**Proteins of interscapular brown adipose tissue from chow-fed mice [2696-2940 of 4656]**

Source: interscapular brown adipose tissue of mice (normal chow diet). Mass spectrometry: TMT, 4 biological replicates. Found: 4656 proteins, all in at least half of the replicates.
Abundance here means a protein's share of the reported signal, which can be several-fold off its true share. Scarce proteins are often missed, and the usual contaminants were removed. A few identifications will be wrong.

Vbp1 – Prefoldin subunit 3; 76 ppm
Usp16 – Ubiquitin carboxyl-terminal hydrolase 16; 76 ppm
Coa5 – Cytochrome c oxidase assembly factor 5; 76 ppm
Htatsf1 – 17S U2 SnRNP complex component HTATSF1; 76 ppm
Tasor – Protein TASOR; 76 ppm
Chordc1 – Cysteine and histidine-rich domain-containing protein 1; 76 ppm
Timmdc1 – Complex I assembly factor TIMMDC1, mitochondrial; 76 ppm
Prkca – Protein kinase C alpha type; 76 ppm
Jam2 – Junctional adhesion molecule B; 76 ppm
Itih5 – Inter-alpha-trypsin inhibitor heavy chain H5; 76 ppm
Eif4a1 – Eukaryotic initiation factor 4A-I; 75 ppm
Plin2 – Perilipin-2; 75 ppm
Cstf2 – Cleavage stimulation factor subunit 2; 75 ppm
Rufy1 – RUN and FYVE domain-containing protein 1; 75 ppm
Mrps25 – Small ribosomal subunit protein mS25; 75 ppm
Ndrg3 – Protein NDRG3; 75 ppm
Plin5 – Perilipin-5; 75 ppm
Slc43a2 – Large neutral amino acids transporter small subunit 4; 75 ppm
Mbd3 – Methyl-CpG-binding domain protein 3; 75 ppm
Xpo5 – Exportin-5; 75 ppm
Pdpk1 – 3-phosphoinositide-dependent protein kinase 1; 75 ppm
Gnb4 – Guanine nucleotide-binding protein subunit beta-4; 75 ppm
Grcc10 – Protein C10; 75 ppm
Osgep – tRNA N6-adenosine threonylcarbamoyltransferase; 75 ppm
Stg – Uncharacterized protein C6orf15 homolog; 75 ppm
Sec63 – Translocation protein SEC63 homolog; 75 ppm
Timm29 – Mitochondrial import inner membrane translocase subunit Tim29; 75 ppm
Fntb – Protein farnesyltransferase subunit beta; 75 ppm
Oard1 – ADP-ribose glycohydrolase OARD1; 75 ppm
Ctr9 – RNA polymerase-associated protein CTR9 homolog; 75 ppm
Stk38 – Serine/threonine-protein kinase 38; 75 ppm
Igkc – Immunoglobulin kappa constant; 74 ppm
Erp44 – Endoplasmic reticulum resident protein 44; 74 ppm
Kank2 – KN motif and ankyrin repeat domain-containing protein 2; 74 ppm
Sh2b2 – SH2B adapter protein 2; 74 ppm
Filip1l – Filamin A-interacting protein 1-like; 74 ppm
Synpo2 – Synaptopodin-2; 74 ppm
Micu3 – Calcium uptake protein 3, mitochondrial; 74 ppm
Grb2 – Growth factor receptor-bound protein 2; 74 ppm
Rasa1 – E9PYG6_MOUSE Protein Rasa1; 74 ppm
Atg5 – Autophagy protein 5; 74 ppm
Ilvbl – 2-hydroxyacyl-CoA lyase 2; 74 ppm
Pars2 – Probable proline--tRNA ligase, mitochondrial; 74 ppm
Sec24a – Protein transport protein Sec24A; 74 ppm
Mapk14 – Mitogen-activated protein kinase 14; 74 ppm
Slc25a46 – Mitochondrial outer membrane protein SLC25A46; 74 ppm
Aldh1a1 – Aldehyde dehydrogenase 1A1; 73 ppm
Lrsam1 – E3 ubiquitin-protein ligase LRSAM1; 73 ppm
Elp1 – Elongator complex protein 1; 73 ppm
Ppp6r3 – Serine/threonine-protein phosphatase 6 regulatory subunit 3; 73 ppm
Ddx39a – ATP-dependent RNA helicase DDX39A; 73 ppm
Arpc5l – Actin-related protein 2/3 complex subunit 5-like protein; 73 ppm
Aldh3b2 – Aldehyde dehydrogenase family 3 member B2; 73 ppm
Arhgap27 – Rho GTPase-activating protein 27; 73 ppm
Stx18 – Syntaxin-18; 73 ppm
H2-D1 – H-2 class I histocompatibility antigen, D-B alpha chain; 73 ppm
Acox3 – Peroxisomal acyl-coenzyme A oxidase 3; 73 ppm
Man2a1 – Alpha-mannosidase 2; 73 ppm
Nfkb1 – Nuclear factor NF-kappa-B p105 subunit; 73 ppm
Poglut1 – Protein O-glucosyltransferase 1; 73 ppm
Magoh – Protein mago nashi homolog; 73 ppm
Gmpr – GMP reductase 1; 73 ppm
Rmc1 – Regulator of MON1-CCZ1 complex; 73 ppm
Fbxo4 – F-box only protein 4; 73 ppm
Slc25a12 – Electrogenic aspartate/glutamate antiporter SLC25A12, mitochondrial; 73 ppm
Cops7b – COP9 signalosome complex subunit 7b; 73 ppm
Iigp1 – Interferon-inducible GTPase 1; 73 ppm
Mtap – S-methyl-5'-thioadenosine phosphorylase; 73 ppm
Ckap4 – Cytoskeleton-associated protein 4; 73 ppm
Ap3m2 – AP-3 complex subunit mu-2; 72 ppm
Srm – Spermidine synthase; 72 ppm
Ccdc43 – Coiled-coil domain-containing protein 43; 72 ppm
Srsf4 – Serine/arginine-rich splicing factor 4; 72 ppm
Epb41l3 – Band 4.1-like protein 3; 72 ppm
Azgp1 – Zinc-alpha-2-glycoprotein; 72 ppm
Eif2b5 – Translation initiation factor eIF2B subunit epsilon; 72 ppm
Lpl – Lipoprotein lipase; 72 ppm
Shmt2 – Serine hydroxymethyltransferase, mitochondrial; 72 ppm
Mtss1 – Protein MTSS 1; 72 ppm
Stt3a – Dolichyl-diphosphooligosaccharide--protein glycosyltransferase subunit STT3A; 72 ppm
Rabl6 – Rab-like protein 6; 72 ppm
Palm – Paralemmin-1; 72 ppm
Vti1b – Q91XH6_MOUSE Vesicle transport through interaction with t-SNAREs 1B homolog; 72 ppm
Hdhd3 – Haloacid dehalogenase-like hydrolase domain-containing protein 3; 72 ppm
Ctcf – Transcriptional repressor CTCF; 72 ppm
Erp29 – Endoplasmic reticulum resident protein 29; 72 ppm
Pdp1 – [Pyruvate dehydrogenase [acetyl-transferring]]-phosphatase 1, mitochondrial; 72 ppm
Ythdf1 – YTH domain-containing family protein 1; 72 ppm
Cog7 – Conserved oligomeric Golgi complex subunit 7; 72 ppm
Strn – Striatin; 72 ppm
Parl – Presenilin-associated rhomboid-like protein, mitochondrial; 72 ppm
Washc2 – WASH complex subunit 2; 72 ppm
Rgs7 – Regulator of G-protein signaling 7; 71 ppm
Ang – Angiogenin; 71 ppm
Bola1 – BolA-like protein 1; 71 ppm
Hsd17b12 – Very-long-chain 3-oxoacyl-CoA reductase; 71 ppm
Rtn3 – Reticulon-3; 71 ppm
Psme3ip1 – PSME3-interacting protein; 71 ppm
Cdnf – Cerebral dopamine neurotrophic factor; 71 ppm
Plcb3 – 1-phosphatidylinositol 4,5-bisphosphate phosphodiesterase beta-3; 71 ppm
B2m – Beta-2-microglobulin; 71 ppm
Gas1 – Growth arrest-specific protein 1; 71 ppm
Gtpbp1 – GTP-binding protein 1; 71 ppm
Dynll2 – Dynein light chain 2, cytoplasmic; 71 ppm
Ccar1 – Cell division cycle and apoptosis regulator protein 1; 71 ppm
Sbf1 – Myotubularin-related protein 5; 71 ppm
Entpd1 – Ectonucleoside triphosphate diphosphohydrolase 1; 71 ppm
Eif1 – Eukaryotic translation initiation factor 1; 71 ppm
Phka1 – Phosphorylase b kinase regulatory subunit alpha, skeletal muscle isoform; 71 ppm
Ca5b – Carbonic anhydrase 5B, mitochondrial; 71 ppm
Adcy9 – Adenylate cyclase type 9; 70 ppm
Surf6 – Surfeit locus protein 6; 70 ppm
Tmf1 – TATA element modulatory factor; 70 ppm
Wnk1 – Serine/threonine-protein kinase WNK1; 70 ppm
Arap3 – Arf-GAP with Rho-GAP domain, ANK repeat and PH domain-containing protein 3; 70 ppm
Mknk1 – MAP kinase-interacting serine/threonine-protein kinase 1; 70 ppm
Cdc37l1 – Hsp90 co-chaperone Cdc37-like 1; 70 ppm
Gdpgp1 – GDP-D-glucose phosphorylase 1; 70 ppm
Tuba8 – Tubulin alpha-8 chain; 70 ppm
Rimoc1 – RAB7A-interacting MON1-CCZ1 complex subunit 1; 70 ppm
Lrrc47 – Leucine-rich repeat-containing protein 47; 70 ppm
Czib – CXXC motif containing zinc binding protein; 70 ppm
Psmd6 – 26S proteasome non-ATPase regulatory subunit 6; 70 ppm
Fbxo3 – F-box only protein 3; 70 ppm
Nubpl – Iron-sulfur cluster transfer protein NUBPL; 69 ppm
Kdr – Vascular endothelial growth factor receptor 2; 69 ppm
Sspn – Sarcospan; 69 ppm
Mybpc2 – Myosin-binding protein C, fast-type; 69 ppm
Tom1 – Target of Myb1 membrane trafficking protein; 69 ppm
Chmp4b – Charged multivesicular body protein 4b; 69 ppm
Egln1 – Egl nine homolog 1; 69 ppm
Map6 – Microtubule-associated protein 6; 69 ppm
Ptprg – Receptor-type tyrosine-protein phosphatase gamma; 69 ppm
Cbx1 – Chromobox protein homolog 1; 69 ppm
Fkbp3 – Peptidyl-prolyl cis-trans isomerase FKBP3; 69 ppm
Armc6 – Armadillo repeat-containing protein 6; 69 ppm
Gfer – FAD-linked sulfhydryl oxidase ALR; 69 ppm
Abcc9 – ATP-binding cassette sub-family C member 9; 69 ppm
Dab2ip – Disabled homolog 2-interacting protein; 69 ppm
Ttc38 – Tetratricopeptide repeat protein 38; 69 ppm
Mark3 – MAP/microtubule affinity-regulating kinase 3; 69 ppm
Ppp1ca – Serine/threonine-protein phosphatase PP1-alpha catalytic subunit; 69 ppm
Hectd3 – E3 ubiquitin-protein ligase HECTD3; 69 ppm
Abcb1a – ATP-dependent translocase ABCB1; 69 ppm
Mrpl47 – Large ribosomal subunit protein uL29m; 68 ppm
Naa10 – N-alpha-acetyltransferase 10; 68 ppm
Sf3a3 – Splicing factor 3A subunit 3; 68 ppm
Atp2b1 – Plasma membrane calcium-transporting ATPase 1; 68 ppm
Dpp4 – Dipeptidyl peptidase 4; 68 ppm
Nefh – Neurofilament heavy polypeptide; 68 ppm
C6 – Complement component C6; 68 ppm
Mdp1 – Magnesium-dependent phosphatase 1; 68 ppm
Prex2 – Phosphatidylinositol 3,4,5-trisphosphate-dependent Rac exchanger 2 protein; 68 ppm
Gadd45gip1 – Large ribosomal subunit protein mL64; 68 ppm
Tbl1xr1 – F-box-like/WD repeat-containing protein TBL1XR1; 68 ppm
Spryd4 – SPRY domain-containing protein 4; 68 ppm
Psme4 – Proteasome activator complex subunit 4; 68 ppm
Rap2c – Ras-related protein Rap-2c; 68 ppm
Echdc2 – Enoyl-CoA hydratase domain-containing protein 2, mitochondrial; 68 ppm
Stat6 – Signal transducer and transcription activator 6; 68 ppm
Pde4d – 3',5'-cyclic-AMP phosphodiesterase 4D; 68 ppm
Pak1ip1 – p21-activated protein kinase-interacting protein 1; 68 ppm
Agap3 – Arf-GAP with GTPase, ANK repeat and PH domain-containing protein 3; 68 ppm
Lamtor3 – Ragulator complex protein LAMTOR3; 68 ppm
P01796 – Ig heavy chain V-III region A4; 68 ppm
Ptk2b – Protein-tyrosine kinase 2-beta; 68 ppm
Srsf10 – Serine/arginine-rich splicing factor 10; 67 ppm
Tfb2m – Dimethyladenosine transferase 2, mitochondrial; 67 ppm
Prpf4 – U4/U6 small nuclear ribonucleoprotein Prp4; 67 ppm
Msrb3 – Methionine-R-sulfoxide reductase B3, mitochondrial; 67 ppm
Supt6h – Transcription elongation factor SPT6; 67 ppm
Nup85 – Nuclear pore complex protein Nup85; 67 ppm
Heatr5a – HEAT repeat-containing protein 5A; 67 ppm
Cpn1 – Carboxypeptidase N catalytic chain; 67 ppm
S100a16 – Protein S100-A16; 67 ppm
Pef1 – Peflin; 67 ppm
Atp5mc2 – ATP synthase F(0) complex subunit C2, mitochondrial; 67 ppm
App – Amyloid-beta precursor protein; 67 ppm
Cidea – Lipid transferase CIDEA; 67 ppm
Arl6ip5 – PRA1 family protein 3; 67 ppm
Setd3 – Actin-histidine N-methyltransferase; 67 ppm
Abhd11 – sn-1-specific diacylglycerol lipase ABHD11; 67 ppm
Ddx24 – ATP-dependent RNA helicase DDX24; 67 ppm
Rhoc – Rho-related GTP-binding protein RhoC; 67 ppm
B3glct – Beta-1,3-glucosyltransferase; 67 ppm
Tapt1 – Transmembrane anterior posterior transformation protein 1; 67 ppm
Lclat1 – Lysocardiolipin acyltransferase 1; 67 ppm
Cln5 – Bis(monoacylglycero)phosphate synthase CLN5; 67 ppm
Adpgk – ADP-dependent glucokinase; 67 ppm
Isyna1 – Inositol-3-phosphate synthase 1; 66 ppm
Mcc – E9PWI3_MOUSE Protein Mcc; 66 ppm
Fhod1 – FH1/FH2 domain-containing protein 1; 66 ppm
Bltp3b – Bridge-like lipid transfer protein family member 3B; 66 ppm
Hnrnpdl – Heterogeneous nuclear ribonucleoprotein D-like; 66 ppm
Parp9 – Protein mono-ADP-ribosyltransferase PARP9; 66 ppm
Thtpa – Thiamine-triphosphatase; 66 ppm
Cyrib – CYFIP-related Rac1 interactor B; 66 ppm
Smek1 – E9Q481_MOUSE Serine/threonine-protein phosphatase 4 regulatory subunit 3A; 66 ppm
Cutc – Copper homeostasis protein cutC homolog; 66 ppm
Mrps12 – Small ribosomal subunit protein uS12m; 66 ppm
Tomm40l – Mitochondrial import receptor subunit TOM40B; 66 ppm
Plcb1 – 1-phosphatidylinositol 4,5-bisphosphate phosphodiesterase beta-1; 66 ppm
Vac14 – Protein VAC14 homolog; 66 ppm
Top2a – DNA topoisomerase 2-alpha; 66 ppm
Rai14 – Ankycorbin; 66 ppm
Htra2 – Serine protease HTRA2, mitochondrial; 66 ppm
Prp4k – Serine/threonine-protein kinase PRP4 homolog; 66 ppm
Bst2 – Bone marrow stromal antigen 2; 66 ppm
Nadsyn1 – Glutamine-dependent NAD(+) synthetase; 66 ppm
Poldip2 – Polymerase delta-interacting protein 2; 66 ppm
Bccip – BRCA2 and CDKN1A-interacting protein; 66 ppm
Wdr48 – WD repeat-containing protein 48; 66 ppm
Itch – E3 ubiquitin-protein ligase Itchy; 66 ppm
Txnl4b – Thioredoxin-like protein 4B; 65 ppm
Dis3l2 – DIS3-like exonuclease 2; 65 ppm
Cops2 – COP9 signalosome complex subunit 2; 65 ppm
Plekha2 – Pleckstrin homology domain-containing family A member 2; 65 ppm
Sbspon – Somatomedin-B and thrombospondin type-1 domain-containing protein; 65 ppm
Rab22a – Ras-related protein Rab-22A; 65 ppm
Mib1 – E3 ubiquitin-protein ligase MIB1; 65 ppm
Trim3 – Tripartite motif-containing protein 3; 65 ppm
Sorbs2 – Sorbin and SH3 domain-containing protein 2; 65 ppm
Dnaaf9 – Dynein axonemal assembly factor 9; 65 ppm
Ube2i – SUMO-conjugating enzyme UBC9; 65 ppm
Mrpl49 – Large ribosomal subunit protein mL49; 65 ppm
Gar1 – H/ACA ribonucleoprotein complex subunit 1; 65 ppm
Serpina3n – G3X8T9_MOUSE Serine (Or cysteine) peptidase inhibitor, clade A, member 3N, isoform CRA_a; 65 ppm
Ptpmt1 – Phosphatidylglycerophosphatase and protein-tyrosine phosphatase 1; 65 ppm
Manba – Beta-mannosidase; 65 ppm
Psmb8 – Proteasome subunit beta type-8; 65 ppm
Mettl26 – Methyltransferase-like 26; 65 ppm
Rad50 – DNA repair protein RAD50; 65 ppm
Fam210a – Protein FAM210A; 65 ppm
Tnnt3 – Troponin T, fast skeletal muscle; 65 ppm
Twf1 – Twinfilin-1; 65 ppm
Dock11 – Dedicator of cytokinesis protein 11; 65 ppm
Ercc2 – General transcription and DNA repair factor IIH helicase subunit XPD; 65 ppm
Cdc5l – Cell division cycle 5-like protein; 65 ppm
Znf598 – E3 ubiquitin-protein ligase ZNF598; 65 ppm
Ppp1r12c – Protein phosphatase 1 regulatory subunit 12C; 65 ppm
Npr1 – Atrial natriuretic peptide receptor 1; 65 ppm
Msh6 – DNA mismatch repair protein Msh6; 65 ppm
Pbdc1 – Protein PBDC1; 65 ppm
Ap1s1 – AP-1 complex subunit sigma-1A; 65 ppm
Mpo – Myeloperoxidase; 65 ppm